## carA (Carbamoyl phosphate synthase small chain), Pseudomonas aeruginosa

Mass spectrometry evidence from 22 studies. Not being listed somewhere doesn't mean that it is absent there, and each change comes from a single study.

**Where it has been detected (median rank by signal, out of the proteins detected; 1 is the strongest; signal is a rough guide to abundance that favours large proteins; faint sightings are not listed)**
  intracellular in epithelial cells (Pseudomonas aeruginosa with Homo sapiens) [#280 of 4200 (1 study)]
  cultured cells (Pseudomonas aeruginosa with Pseudomonas phage phiKZ) [#360 of 3000 (2 studies)]
  cultured cells [#350 of 2700 (17 studies, middle half 250 to 470)]
  cultured cells (Pseudomonas aeruginosa with Pseudomonas phage WCHPA-P1) [#450 of 3400 (1 study)]
  cultured cells (Pseudomonas aeruginosa with Achromobacter xylosoxidans) [#400 of 840 (1 study)]
  pellicle biofilm [#640 of 1800 (1 study)]

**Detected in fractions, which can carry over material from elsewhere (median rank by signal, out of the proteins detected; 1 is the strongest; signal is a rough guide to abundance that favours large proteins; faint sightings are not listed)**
  cultured cells, soluble fraction [#140 of 2200 (1 study)]
  cultured cells, membranes [#680 of 3600 (1 study)]
  cultured cells, extracellular vesicles [#520 of 1800 (1 study)]

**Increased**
  nutrient-replete growth vs 48 h nitrogen starvation [Pseudomonas aeruginosa UCBPP-PA14 cells in MOPS minimal medium]: 3.6x (n=4)

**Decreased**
  carbenicillin (4 h) vs untreated 4 h control [Pseudomonas aeruginosa clinical isolate LESB58 grown in cation-adjusted Mueller-Hinton broth]: 1.7x (n=4)
  oxaborole-resistant mutant 5 vs wild type [Pseudomonas aeruginosa cultured in LB medium to early stationary phase]: 1.9x (n=4)
  oxaborole-resistant mutant 7 vs wild type [Pseudomonas aeruginosa cultured in LB medium to early stationary phase]: 2x (n=4)